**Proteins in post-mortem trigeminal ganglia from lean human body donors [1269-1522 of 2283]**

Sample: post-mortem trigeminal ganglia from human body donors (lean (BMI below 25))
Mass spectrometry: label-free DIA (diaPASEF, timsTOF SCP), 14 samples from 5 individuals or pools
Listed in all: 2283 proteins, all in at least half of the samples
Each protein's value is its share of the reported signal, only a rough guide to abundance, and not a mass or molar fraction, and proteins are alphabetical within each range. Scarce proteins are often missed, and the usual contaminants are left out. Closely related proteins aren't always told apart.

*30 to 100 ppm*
ABCA8
ABCD3
ABI3BP
ACO1
ACOT13
ACOT9
AHSA1
ALDH1B1
AMPD2
ANK2
AP2A2
API5
APMAP
APOC1
ARL8B
ARPC1B
ATL1
ATP1A3
ATP6V0D1
ATXN10
BASP1
BDH2
BRK1
BSG
C6
CAMK2D
CAMK2G
CAPG
CAPZA1
CBR4
CC2D1B
CCDC124
CCT7
CD36
CD81
CDC42EP1
CDIPT
CDK5RAP3
CFI
CHCHD3
CISD1
CKAP5
CKMT2
CLIP2
CMTM5
CNN3
COASY
COMMD10
COMMD3
COTL1
COX5B
CRABP2
CRMP1
CRTAC1
CUL5
CYBRD1
CYRIA
CZIB
DBNL
DDX5
DECR1
DMTN
DNAJA2
DNAJA3
DNAJB1
DNAJB2
DNM2
DTD1
DUSP3
ECM2
EEF1B2
EFHD2
EHD3
EIF2S2
EIF2S3
EIF3K
EIF6
ELOB
EMILIN2
EML3
ENAH
ENO3
EPB41L1
ERGIC1
FAHD1
FBLN2
FUBP1
FYN
GARS1
GBE1
GCDH
GCLC
GFM1
GH1
GPD1
HAAO
HDGF
HSD17B12
HSPB6
HSPH1
IGBP1
IGSF8
IL17D
IPO5
IPO7
IRGQ
ISOC1
ITGAM
ITGAV
KANK2
KBTBD11
KIF1A
KIF2A
KIF5A
L3HYPDH
LAMTOR1
LDB3
LMAN2
LONP1
LPAR1
LTA4H
LTBP2
MAOA
MARCKSL1
MAT2A
MATR3
MBLAC2
MINDY1
MLEC
MMAB
MPST
MXRA8
MYO18A
MYO1D
MYO6
NAMPT
NAP1L4
NAPRT
NAXD
NCKAP1
NDUFAB1
NDUFV1
NEGR1
NHLRC2
NIBAN1
NIPSNAP3B
NIT1
NPLOC4
NT5E
NUDT3
NUP93
OSBPL1A
OTUD7B
OXR1
P2RX7
PABPC4
PBDC1
PDCD5
PDP1
PEX5L
PFDN6
PGM2
PIN1
PLD3
PML
PODNL1
PPP1CA
PPP2R2A
PPP2R5D
PROCR
PSAT1
PSMA3
PSMA5
PSMB9
PSMC4
PSMC5
PSMD14
PSMD6
PSPC1
QARS1
RAB18
RAB21
RAB4A
RAB8B
RABEP1
RABGGTA
RABL6
RANGAP1
RAP2A
RBM39
RDH14
RDX
RHEB
RHOB
RIDA
RPA1
RPL21
RPL5
RPL8
RPS27
RPS7
RSL1D1
RTRAF
SART3
SEC31A
SERPINF2
SF3B1
SF3B3
SH3BGRL2
SH3GL1
SH3KBP1
SHMT2
SLC1A4
SLC1A5
SMC1A
SNAP91
SNRPD2
SNX4
SNX5
SORT1
SPARCL1
SPART
SPON1
SPR
SPTB
SPTBN2
SRPX2
STMN2
STX12
SUSD2
TARS1
TBC1D17
TCP11L1
TECR
TKFC
TOP2B
TPT1
TRA2A
TRIM2
TRIM3
TSG101
TYMP
UBA6
UBE2L3
UBQLN1
UBXN1
UBXN6
VDAC3
VPS26B
VPS4A
WASHC4
WFS1
YARS1
ZNRD2